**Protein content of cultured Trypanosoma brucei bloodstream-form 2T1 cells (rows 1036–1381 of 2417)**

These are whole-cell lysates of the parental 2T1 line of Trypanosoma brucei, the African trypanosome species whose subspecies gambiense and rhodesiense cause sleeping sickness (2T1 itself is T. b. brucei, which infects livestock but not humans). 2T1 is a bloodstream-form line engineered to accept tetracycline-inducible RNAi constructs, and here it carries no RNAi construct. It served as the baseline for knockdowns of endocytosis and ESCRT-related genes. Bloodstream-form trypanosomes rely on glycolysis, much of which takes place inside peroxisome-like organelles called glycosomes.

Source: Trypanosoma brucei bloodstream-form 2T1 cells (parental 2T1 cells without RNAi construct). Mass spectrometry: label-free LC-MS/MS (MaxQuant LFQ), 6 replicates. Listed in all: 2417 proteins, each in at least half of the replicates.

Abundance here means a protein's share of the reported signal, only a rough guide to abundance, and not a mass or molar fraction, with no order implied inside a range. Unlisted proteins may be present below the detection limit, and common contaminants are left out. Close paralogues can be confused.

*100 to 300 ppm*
gene,protein
MCA2,Metacaspase-2
Tb11.v5.0364,Uncharacterized protein
Tb11.v5.0366,"hypothetical protein, conserved"
Tb11.v5.0480,"DNA-directed RNA polymerase, alpha subunit, putative"
Tb11.v5.0731,"65 kDa invariant surface glycoprotein, putative"
Tb927.1.1240,"cytidine triphosphate synthase, putative"
Tb927.1.2210,"nucleosome assembly protein (NAP), putative"
Tb927.1.4050,"ser/thr protein phosphatase, putative"
Tb927.10.10880,"ATP-binding cassette sub-family F member 1, putative"
Tb927.10.12010,"hypothetical protein, conserved"
Tb927.10.12030,"hypothetical protein, conserved"
Tb927.10.12330,"zinc finger protein family member, putative"
Tb927.10.12360,"hypothetical protein, conserved"
Tb927.10.14040,"vacuolar ATP synthase subunit c, putative"
Tb927.10.14520,Basal body protein
Tb927.10.15270,"metallo- peptidase, Clan MG, Family M24"
Tb927.10.15330,"CYTH domain containing protein, putative"
Tb927.10.15520,"signal recognition particle protein, putative"
Tb927.10.15530,"ABC transport system ATP-binding protein, putative"
Tb927.10.15590,"macrophage infectivity potentiator, precursor, putative"
Tb927.10.180,"ATP synthase F1 subunit gamma protein, putative"
Tb927.10.2290,"chaperone protein DnaJ, putative"
Tb927.10.2380,"Tetratricopeptide repeat, putative"
Tb927.10.2470,"Cleft lip and palate transmembrane protein 1 (CLPTM1), putative"
Tb927.10.3560,"Protein arginine N-methyltransferase 1, prozyme"
Tb927.10.3900,"CAMK/CAMKL family protein kinase, putative"
Tb927.10.4850,"hypothetical protein, conserved"
Tb927.10.5350,"dynein heavy chain, putative"
Tb927.10.5520,"AmmeMemoRadiSam system protein B, putative"
Tb927.10.6310,"major vault protein, putative"
Tb927.10.6970,"serine peptidase, Clan SC, Family S9B"
Tb927.10.7420,"bromodomain factor 2 protein, putative"
Tb927.10.8200,"Ribosomal protein L1p/L10e family, putative"
Tb927.10.8720,"CCR4-NOT transcription complex subunit 10, putative"
Tb927.10.9910,"PSP1 C-terminal conserved region, putative"
Tb927.11.10060,"Biotin--acetyl-CoA-carboxylase ligase, putative"
Tb927.11.10070,"Bromodomain factor 3, putative"
Tb927.11.10330,regulator of chromosome condensation 1-like protein
Tb927.11.10510,"ubiquinone biosynthesis methyltransferase, putative"
Tb927.11.1070,"glycosomal transporter (GAT3), putative"
Tb927.11.11080,Nucleoporin NUP149
Tb927.11.12410,kinetoplastid kinetochore protein 10
Tb927.11.13130,membrane-bound acid phosphatase 1 precursor
Tb927.11.13270,"hypothetical protein, conserved"
Tb927.11.13520,"hypothetical protein, conserved"
Tb927.11.14140,ethanolamine-phosphate cytidylyltransferase
Tb927.11.1450,"2-oxoglutarate dehydrogenase E1 component, putative"
Tb927.11.15230,"cytosolic coat protein, putative"
Tb927.11.15680,"hypothetical protein, conserved"
Tb927.11.16090,"Outer dynein arm docking complex protein 2, putative"
Tb927.11.16350,"hypothetical protein, conserved"
Tb927.11.2270,"inner dynein arm I1 intermediate chain, axonemal"
Tb927.11.2520,UDP-n-acetylglucosamine pyrophosphorylase
Tb927.11.2570,"hypothetical protein, conserved"
Tb927.11.3660,"dynein light chain Tctex-type, putative"
Tb927.11.3710,"coiled-coil domain-containing protein 173, putative"
Tb927.11.4360,"Protein of unknown function (DUF1014), putative"
Tb927.11.4800,"clathrin coat assembly protein, putative"
Tb927.11.5140,"ubiquitin carboxyl-terminal hydrolase, putative"
Tb927.11.5230,"hypothetical protein, conserved"
Tb927.11.5510,"dynein light chain p28, axonemal, putative"
Tb927.11.5600,Archaic Translocase of outer membrane 14 kDa subunit
Tb927.11.5680,"dynein light chain 1, axonemal"
Tb927.11.5840,"Protein translation factor SUI1 homolog, putative"
Tb927.11.610,"hypothetical protein, conserved"
Tb927.11.6130,SKP1-like protein
Tb927.11.8050,"Sas10/Utp3/C1D family/Sas10 C-terminal domain containing protein, putative"
Tb927.11.8090,"protein phosphatase 1, putative"
Tb927.11.8160,"dynein heavy chain, putative"
Tb927.11.8380,"NADPH--cytochrome P450 reductase, putative"
Tb927.11.8770,"ATP-dependent RNA helicase FAL1, putative"
Tb927.2.2120,"Serine/threonine-protein kinase NEK22, putative"
Tb927.2.2230,"hypothetical protein, conserved"
Tb927.2.380,"retrotransposon hot spot protein 2 (RHS2), putative"
Tb927.2.4850,"Phosducin, putative"
Tb927.2.4930,"esterase, putative"
Tb927.2.5240,pre-mRNA splicing factor 19
Tb927.2.5850,small nuclear ribonucleoprotein SmD2
Tb927.3.1200,"hypothetical protein, conserved"
Tb927.3.2490,Kinesin-like protein PH1
Tb927.3.3040,"Right handed beta helix region, putative"
Tb927.3.3200,"Domain of unknown function (DUF4586), putative"
Tb927.3.3820,"hypothetical protein, conserved"
Tb927.3.4230,"serine peptidase, clan SB, family S8-like protein"
Tb927.3.4760,dynamin-like protein 2
Tb927.3.860,"Acyl carrier protein, mitochondrial"
Tb927.4.2060,Flagellum attachment zone protein 8
Tb927.4.3400,"hypothetical protein, conserved"
Tb927.4.3510,"DNA-directed RNA polymerase subunit, putative"
Tb927.4.3620,"serine threonine-protein phosphatase PP1, putative"
Tb927.4.410,
Tb927.4.4360,"monoglyceride lipase, putative"
Tb927.5.1280,"alanine racemase, putative"
Tb927.5.1900,"Outer dynein arm docking complex protein 1, putative"
Tb927.5.2090,"kinesin, putative"
Tb927.5.2250,"META domain/Domain of unknown function (DUF1935), putative"
Tb927.5.2620,"hypothetical protein, conserved"
Tb927.5.370,"75 kDa invariant surface glycoprotein, putative"
Tb927.5.550,"V-type proton ATPase subunit D, putative"
Tb927.5.780,"hypothetical protein, conserved"
Tb927.5.860,"Selenoprotein T, putative"
Tb927.5.940,"NADH-dependent fumarate reductase, putative"
Tb927.6.2170,"co-chaperone GrpE, putative"
Tb927.6.3670,"paraflagellar rod component, putative"
Tb927.6.4210,"aldehyde dehydrogenase, putative"
Tb927.6.4550,"hypothetical protein, conserved"
Tb927.6.4710,"calmodulin, putative"
Tb927.6.4740,"importin-alpha re-exporter protein, putative"
Tb927.6.4950,Protein mago nashi homolog
Tb927.6.4990,mitochondrial ATP synthase delta chain
Tb927.6.5080,"Protein of unknown function (DUF3808), putative"
Tb927.6.640,ApaH-like phosphatase ALPH1
Tb927.7.2100,GMP synthase
Tb927.7.2300,Nucleoporin NUP132
Tb927.7.2590,"prefoldin, putative"
Tb927.7.3440,Cytoskeleton-associated protein 27 kDa
Tb927.7.3740,SUMO-interacting motif-containing protein
Tb927.7.3920,"hypothetical protein, conserved"
Tb927.7.3940,mitochondrial carrier protein
Tb927.7.4440,"NAD dependent epimerase/dehydratase family, putative"
Tb927.7.5480,dihydrofolate reductase-thymidylate synthase
Tb927.7.5660,"Outer dynein arm docking complex protein 2, putative"
Tb927.7.570,"prefoldin, putative"
Tb927.7.640,"hypothetical protein, conserved"
Tb927.7.6440,"vesicle transport v-SNARE protein, putative"
Tb927.7.920,Inner arm dynein 5-1
Tb927.8.1840,"Sec7 domain containing protein, putative"
Tb927.8.2630,kinesin-C
Tb927.8.2860,"hypothetical protein, conserved"
Tb927.8.3470,"Vesicle transport v-SNARE protein N-terminus, putative"
Tb927.8.4230,"hypothetical protein, conserved"
Tb927.8.5510,"apurinic/apyrimidinic endonuclease, putative"
Tb927.8.6430,"hypothetical protein, conserved"
Tb927.8.6450,inhibitor of cysteine peptidase
Tb927.8.6580,Succinate dehydrogenase
Tb927.8.6640,"Fatty acyl-CoA reductase, putative"
Tb927.8.7040,"hypothetical protein, conserved"
Tb927.8.7170,"inositol polyphosphate 1-phosphatase, putative"
Tb927.8.7400,RNA polymerase IIA largest subunit
Tb927.8.8000,"hypothetical protein, conserved"
Tb927.8.8280,"hypothetical protein, conserved"
Tb927.9.10830,metal dependent 5-nucleotidase
Tb927.9.11260,"nucleoside diphosphate kinase, putative"
Tb927.9.11940,"replication factor A protein 3, putative"
Tb927.9.12480,"dynein light chain type 1, putative"
Tb927.9.12700,"phospholipase A1, putative"
Tb927.9.12990,"hypothetical protein, conserved"
Tb927.9.13440,Flagellar Member 5
Tb927.9.14240,Nucleoporin NUP82
Tb927.9.15000,"proteasome complex subunit Rpn13 ubiquitin receptor, putative"
Tb927.9.15070,"hypothetical protein, conserved"
Tb927.9.1880,"WD domain, G-beta repeat, putative"
Tb927.9.2900,"U3 small nucleolar RNA-associated protein 10, putative"
Tb927.9.5890,"solanesyl-diphosphate synthase, putative"
Tb927.9.8260,rhomboid-like protein
Tb927.9.8350,Flagellum attachment zone protein 27
Tb927.9.9410,inositol phosphorylceramide synthase

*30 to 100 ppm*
gene_name,protein
Tb11.v5.0154,"WD domain, G-beta repeat, putative"
Tb11.v5.0325,"retrotransposon hot spot (RHS) protein, putative"
Tb11.v5.0655,"trypanosome RHS family, putative"
Tb927.1.1380,"serine/threonine protein phosphatase 2A regulatory subunit, putative"
Tb927.1.2120,Calpain-like protein CALP1.3
Tb927.1.3000,"amidohydrolase, putative"
Tb927.1.3070,Uncharacterized protein
Tb927.1.3110,"soluble N-ethylmaleimide sensitive factor (NSF) attachment protein, putative"
Tb927.1.3260,Uncharacterized protein
Tb927.1.4280,PDZ domain-containing protein
Tb927.1.720,phosphoglycerate kinase
Tb927.10.10010,"mRNA turnover protein 4 homolog, putative"
Tb927.10.1070,cdc2-related kinase 1
Tb927.10.10830,RNA-editing substrate binding complex protein RESC13
Tb927.10.11250,Coiled-coil domain-containing protein 40 homolog
Tb927.10.12660,pumilio/PUF RNA binding protein 2
Tb927.10.12720,
Tb927.10.13280,"hypothetical protein, conserved"
Tb927.10.13550,"hypothetical protein, conserved"
Tb927.10.14170,aquaglyceroporin 2
Tb927.10.14510,"root hair defective 3 GTP-binding protein (RHD3), putative"
Tb927.10.15000,"hypothetical protein, conserved"
Tb927.10.15280,"Domain of Unknown Function (DUF1042), putative"
Tb927.10.15410,glycosomal malate dehydrogenase
Tb927.10.1830,"syntaxin, putative"
Tb927.10.2620,"CS domain containing protein, putative"
Tb927.10.2940,"Soluble NSF attachment protein, SNAP, putative"
Tb927.10.3150,"N-acetyltransferase, putative"
Tb927.10.3170,"GCN20-type ATP-binding cassette protein, putative"
Tb927.10.4800,"J binding protein 3, putative"
Tb927.10.4940,Nuclear Dbf2-related kinase
Tb927.10.5010,"Elongation factor G1, mitochondrial, putative"
Tb927.10.5400,"hypothetical protein, conserved"
Tb927.10.5790,"hypothetical protein, conserved"
Tb927.10.6350,trypanin
Tb927.10.6440,phosphomannomutase
Tb927.10.6490,"KIAA1430 homologue, putative"
Tb927.10.650,Component of motile flagella 17
Tb927.10.6780,"vacuolar protein sorting-associated protein 45, putative"
Tb927.10.7110,Myo-inositol 1-phosphate synthase
Tb927.10.8030,mitochondrial ATP synthase subunit O
Tb927.10.8060,SET domain protein 8
Tb927.10.8830,Flagellum attachment zone protein 5
Tb927.10.9650,Nucleoporin NUP152
Tb927.10.9890,"hypothetical protein, conserved"
Tb927.11.10020,"short-chain dehydrogenase, putative"
Tb927.11.10090,"hypothetical protein, conserved"
Tb927.11.10200,"hypothetical protein, conserved"
Tb927.11.10990,"methylthioribose-1-phosphate isomerase, putative"
Tb927.11.12230,ATP-dependent protease ATPase subunit HslU2
Tb927.11.12540,"leucine-rich repeat protein (LRRP), putative"
Tb927.11.12840,"Domain of unknown function (DUF4486), putative"
Tb927.11.14280,"septum formation protein MAF homologue, putative"
Tb927.11.14290,"vacuolar sorting protein, putative"
Tb927.11.14330,"HECT-domain (ubiquitin-transferase), putative"
Tb927.11.14870,"NAD+ synthase, putative"
Tb927.11.15020,iron superoxide dismutase
Tb927.11.16110,"integrin alpha chain protein, putative"
Tb927.11.16540,"Roadblock/LC7 domain containing protein, putative"
Tb927.11.16770,"glucosamine-6-phosphate isomerase, putative"
Tb927.11.1700,"hypothetical protein, conserved"
Tb927.11.2370,mRNA export factor MEX67
Tb927.11.250,"ubiquitin carboxyl-terminal hydrolase, putative"
Tb927.11.2730,UDP-galactose 4-epimerase
Tb927.11.3280,"Kinesin-13 5, putative"
Tb927.11.3290,Tripartite attachment complex protein 166
Tb927.11.3880,"actin, putative"
Tb927.11.4000,"hypothetical protein, conserved"
Tb927.11.4130,"ubiquitin-like protein, putative"
Tb927.11.4180,"PSP1 C-terminal conserved region, putative"
Tb927.11.5290,mitochondrial carrier protein
Tb927.11.6320,MRB1-associated protein
Tb927.11.6430,"hypothetical protein, conserved"
Tb927.11.6530,"hypothetical protein, conserved"
Tb927.11.7150,NGG1 interacting factor 3-like
Tb927.11.7470,"hypothetical protein, conserved"
Tb927.11.8030,"hypothetical protein, conserved"
Tb927.11.8310,"class I transcription factor A, subunit 4"
Tb927.11.8880,"tRNA threonylcarbamoyl adenosine modification protein, Sua5/YciO/YrdC/YwlC family, putative"
Tb927.11.9180,"ADP-ribosylation factor GTPase activating protein, putative"
Tb927.2.2970,mitochondrial carrier protein
Tb927.2.4810,Component of motile flagella 5
Tb927.2.5270,"dynein heavy chain, putative"
Tb927.3.4190,"endosomal integral membrane protein, putative"
Tb927.3.5010,"hypothetical protein, conserved"
Tb927.3.5580,tryptophanyl-tRNA synthetase
Tb927.3.5660,"UDP-GlcNAc:alpha3-D-mannoside beta-1,2-N-acetylglucosaminyltransferase I"
Tb927.4.1220,"leucine-rich repeat protein (LRRP), putative"
Tb927.4.1230,hypothetical protein
Tb927.4.1360,"Glucose-6-phosphate 1-epimerase, putative"
Tb927.4.1740,Component of motile flagella 41
Tb927.4.1850,"hypothetical protein, conserved"
Tb927.4.1890,"hypothetical protein, conserved"
Tb927.4.2840,"hypothetical protein, conserved"
Tb927.4.2880,Nucleoporin NUP225
Tb927.4.3480,hypothetical protein
Tb927.4.3810,"DNA-directed RNA polymerase II subunit 2, putative"
Tb927.4.3840,"nucleolar protein, putative"
Tb927.4.4310,Nucleoporin NUP64
Tb927.4.4540,"zinc finger domain, LSD1 subclass, putative"
Tb927.4.4670,"MYND finger, putative"
Tb927.4.4850,"amino acid transporter, putative"
Tb927.5.1430,64 kDa invariant surface glycoprotein
Tb927.5.1690,"hypothetical protein, conserved"
Tb927.5.2017,unspecified product
Tb927.5.2530,RNA cytidine acetyltransferase
Tb927.5.2930,mitochondrial ATP synthase subunit d
Tb927.5.2950,Component of motile flagella 3
Tb927.5.3260,"WD domain, G-beta repeat, putative"
Tb927.5.3970,"adenylate kinase, putative"
Tb927.5.4150,"hypothetical protein, conserved"
Tb927.5.610,"acidic phosphatase, putative"
Tb927.6.1290,"hypothetical protein, conserved"
Tb927.6.1400,"cyclophilin-type peptidyl-prolyl cis-trans isomerase, putative"
Tb927.6.1500,alkyl-dihydroxyacetone phosphate synthase
Tb927.6.1920,"hypothetical protein, conserved"
Tb927.6.2210,"hypothetical protein, conserved"
Tb927.6.2250,"rac serine-threonine kinase, putative"
Tb927.6.3550,"phospholipid-translocating P-type ATPase (flippase), putative"
Tb927.6.4630,"kinetoplastid-specific phospho-protein phosphatase, putative"
Tb927.6.4970,"serine/arginine-rich protein specific kinase SRPK, putative"
Tb927.6.840,Flagellum attachment zone protein 29
Tb927.7.1330,"hypothetical protein, conserved"
Tb927.7.1430,"leucine-rich repeat protein (LRRP), putative"
Tb927.7.190,"thimet oligopeptidase, putative"
Tb927.7.1910,"pyridoxal phosphate containing glycine decarboxylase, putative"
Tb927.7.210,"Proline dehydrogenase, mitochondrial"
Tb927.7.2120,"hypothetical protein, conserved"
Tb927.7.2140,"zinc finger protein family member, putative"
Tb927.7.3500,Prostaglandin E synthase
Tb927.7.3770,Bifunctional NAD(P)H-hydrate repair enzyme
Tb927.7.4000,"glutathione synthetase, putative"
Tb927.7.4020,"protein phosphatase 2C, putative"
Tb927.7.4120,"hypothetical protein, conserved"
Tb927.7.4900,5-3 exoribonuclease A
Tb927.7.5050,"hypothetical protein, conserved"
Tb927.7.5700,peripherally associated ATOM36
Tb927.7.6900,Sister chromatid cohesion protein 1
Tb927.7.7410,"Trans-2-enoyl-ACP reductase 2, putative"
Tb927.7.880,"RNA-binding protein, putative"
Tb927.8.1360,"Dynein heavy chain, N-terminal region 2, putative"
Tb927.8.1500,"hypothetical protein, conserved"
Tb927.8.1540,"hypothetical protein, conserved"
Tb927.8.1560,"hypothetical protein, conserved"
Tb927.8.1710,"protein phosphatase 2A, regulatory subunit B, putative"
Tb927.8.1740,Mitochondrial import inner membrane translocase subunit TIM62
Tb927.8.1950,"flavin-trafficking protein, putative"
Tb927.8.3550,"mitogen-activated protein kinase 3, putative"
Tb927.8.3840,"hypothetical protein, conserved"
Tb927.8.4060,"Flagellum adhesion protein 2, putative"
Tb927.8.4220,"hypothetical protein, conserved"
Tb927.8.4810,prohibitin 1
Tb927.8.5020,"dynein regulatory complex protein 10, putative"
Tb927.8.6720,"hypothetical protein, conserved"
Tb927.8.7720,"hypothetical protein, conserved"
Tb927.8.800,"Domain of unknown function (DUF3437), putative"
Tb927.8.8140,"small GTP-binding rab protein, putative"
Tb927.8.820,"VID27 cytoplasmic protein, putative"
Tb927.9.10350,"Snf7, putative"
Tb927.9.10790,hypothetical protein
Tb927.9.10890,"Regulatory subunit of type II PKA R-subunit, putative"
Tb927.9.11640,"hypothetical protein, conserved"
Tb927.9.12070,"hypothetical protein, conserved"
Tb927.9.12730,"chaperone protein DnaJ, putative"
Tb927.9.13320,"hypothetical protein, conserved"
Tb927.9.13510,Poly(A)-specific ribonuclease PARN-3
Tb927.9.13520,Importin 1
Tb927.9.14080,"vesicle-associated membrane protein, putative"
Tb927.9.14100,"hypothetical protein, conserved"
Tb927.9.1710,"hypothetical protein, conserved"
Tb927.9.1980,"hypothetical protein, conserved"
Tb927.9.2670,Engulfment and cell motility domain-containing protein
Tb927.9.3280,exopolyphosphatase
Tb927.9.3440,"cyclophilin type peptidyl-prolyl cis-trans isomerase, putative"
Tb927.9.3630,"BSD domain containing protein, putative"
Tb927.9.4230,fatty acyl CoA synthetase 4
Tb927.9.5410,"EF-hand domain pair, putative"
Tb927.9.5460,Eukaryotic translation initiation factor 4 gamma 2
Tb927.9.6040,"E1-like ubiquitin-activating enzyme, putative"
Tb927.9.6370,"MFS transporter, putative"
Tb927.9.6530,hypothetical protein
Tb927.9.7000,"methyltransferase domain containing protein, putative"
Tb927.9.7080,"hypothetical protein, conserved"
Tb927.9.8410,"chaperone protein DnaJ, putative"
Tb927.9.9000,isopentenyl-diphosphate delta-isomerase (type II)
Tb927.9.9100,"hypothetical protein, conserved"
Tb927.9.9520,"zinc finger protein family member, putative"
Tb927.9.9840,"lipoic acid containing carrier protein, putative"
Tb927.9.9870,"Kinesin-13 6, putative"